== Bacteroides thetaiotaomicron BT_3692 (phosphate acetyltransferase (EC 2.3.1.8)) ==

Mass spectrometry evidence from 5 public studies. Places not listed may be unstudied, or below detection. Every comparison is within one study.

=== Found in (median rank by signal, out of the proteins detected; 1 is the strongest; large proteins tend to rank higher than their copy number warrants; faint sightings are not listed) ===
- cultured cells (Bacteroides thetaiotaomicron with Agathobacter rectalis); no. 68 of 2000 (1 study)
- cultured cells; no. 160 of 1900 (4 studies, 70 to 790)

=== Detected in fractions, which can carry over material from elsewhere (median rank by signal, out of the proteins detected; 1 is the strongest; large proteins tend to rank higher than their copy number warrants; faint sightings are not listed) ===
- cultured cells, membranes; no. 920 of 3200 (1 study)

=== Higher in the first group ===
- Bacteroides thetaiotaomicron VPI-5482 cultures in minimal medium | mucin vs glucose as sole carbon source | 2.3x (n=3)
- Bacteroides thetaiotaomicron VPI-5482 cultures in minimal medium | soy protein vs glucose as sole carbon source | 2x (n=3)
- Bacteroides thetaiotaomicron VPI-5482 cultures in minimal medium | yeast protein vs glucose as sole carbon source | 2.4x (n=3)

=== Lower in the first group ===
- whole cells of Bacteroides thetaiotaomicron VPI-5482 | rokA (glucokinase) deletion vs wild type | 1.8x (n=5)
- whole cells of Bacteroides thetaiotaomicron VPI-5482 | rokA deletion in ppGpp0 background vs ppGpp0 alone | 1.8x (n=6)